== BV898_01860 (Putative 26S proteasome non-ATPase regulatory subunit 3), Hypsibius exemplaris ==

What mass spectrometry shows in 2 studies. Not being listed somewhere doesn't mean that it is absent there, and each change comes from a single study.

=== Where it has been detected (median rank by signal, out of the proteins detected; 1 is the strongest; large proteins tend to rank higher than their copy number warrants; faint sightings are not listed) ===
• whole organism  rank 210 of 2700 (1 study)
• whole body  rank 240 of 2000 (1 study)

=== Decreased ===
• 500 Gy gamma irradiation with 18 h recovery vs untreated — whole adult Hypsibius exemplaris tardigrades — 2.2-fold (n=3)